**Fjoh_1731 – DUF983 domain-containing protein, Flavobacterium johnsoniae**

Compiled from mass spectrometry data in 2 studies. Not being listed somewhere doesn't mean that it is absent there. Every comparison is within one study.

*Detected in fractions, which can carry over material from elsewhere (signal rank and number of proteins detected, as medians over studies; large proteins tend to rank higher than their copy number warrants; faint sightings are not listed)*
- cultured cells, outer membrane: no. 330 of 1800 (1 study)
- cultured cells, membranes: no. 330 of 1600 (1 study)

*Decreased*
- membranes of Flavobacterium johnsoniae UW101 bamA depletion strain grown in CYE medium; BamA depletion (aTC removed 6 h) vs BamA induced (with aTC): 2.9× (n=3)